Pre-mRNA-splicing factor RDS3, putative (PF3D7_1018500), Plasmodium falciparum

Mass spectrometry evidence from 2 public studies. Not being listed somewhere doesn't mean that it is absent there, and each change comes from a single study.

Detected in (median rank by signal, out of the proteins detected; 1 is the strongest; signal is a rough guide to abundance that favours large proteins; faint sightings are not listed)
  asexual blood stage (Plasmodium falciparum with Homo sapiens); no. 1800 of 5900 (1 study)
  cultured cells; no. 2400 of 4100 (1 study)
  gametocytes; no. 2500 of 4300 (1 study)